Saccharomyces cerevisiae ATC1, Protein ATC1/LIC4

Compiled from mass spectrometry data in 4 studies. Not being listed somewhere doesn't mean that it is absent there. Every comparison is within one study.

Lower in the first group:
- wild-type Saccharomyces cerevisiae cells grown in SCD medium | tunicamycin (4 h) vs untreated | quantified only in WT untreated (n=4)
- chromatin fraction of alpha-factor G1-arrested Saccharomyces cerevisiae cells | Zeocin vs untreated, in wild-type cells | 2.1-fold (n=3)

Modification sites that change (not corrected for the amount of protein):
- S101 phosphorylation (Q04005): Saccharomyces cerevisiae wild-type cells grown in synthetic dextrose complete medium | nitrogen starvation vs exponential growth, wild type | 2.7-fold lower (n=6)
- S43 phosphorylation (Q04005): Saccharomyces cerevisiae cells grown in synthetic dextrose complete medium | rapamycin for 1 h vs untreated, in npr1 deletion cells | 7.6-fold lower (n=3)
- S43 phosphorylation (Q04005): Saccharomyces cerevisiae wild-type cells grown in synthetic dextrose complete medium | nitrogen starvation vs exponential growth, wild type | 5.1-fold lower (n=6)
- T21 phosphorylation (Q04005): Saccharomyces cerevisiae wild-type cells grown in synthetic dextrose complete medium | nitrogen starvation vs exponential growth, wild type | 3.9-fold lower (n=6)